## Bacillus subtilis ydhI – Uncharacterized protein YdhI

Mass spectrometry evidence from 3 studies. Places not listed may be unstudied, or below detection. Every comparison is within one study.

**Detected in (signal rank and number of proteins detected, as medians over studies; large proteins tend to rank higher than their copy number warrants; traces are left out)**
pellicle biofilm: no. 1600 of 2500 (1 study)

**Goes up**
Bacillus subtilis PY79 cells with clean deletion of rsbRA-rsbS and all other stressosome components; 3% ethanol (60 min) vs untreated, in stressosome deletion strain: quantified only in Deletion ethanol (n=3)
Bacillus subtilis PY79 cells with stop codons in rsbRA and rsbS and deletion of other stressosome components; 3% ethanol (60 min) vs untreated, in rsbRA/rsbS stop-codon strain: quantified only in Stop ethanol (n=3)
Bacillus subtilis cultures grown in LB medium at 37 °C; 15 min at 54 °C vs before heat shock, wild type: quantified only in WT 15 min (n=3)
Bacillus subtilis cultures grown in LB medium at 37 °C; 30 min at 54 °C vs before heat shock, wild type: quantified only in WT 30 min (n=3)
Bacillus subtilis cultures grown in LB medium at 37 °C; 60 min at 54 °C vs before heat shock, wild type: quantified only in WT 60 min (n=3)
Bacillus subtilis cultures grown in LB medium at 37 °C; ymcA deletion vs wild type, before heat shock: quantified only in ymcA 0 min (n=3)
pellicle biofilm of Bacillus subtilis NCIB 3610; 20 h vs 8 h of biofilm growth: 2.2-fold (n=3)
pellicle biofilm of Bacillus subtilis NCIB 3610; 32 h vs 8 h of biofilm growth: 2.2-fold (n=3)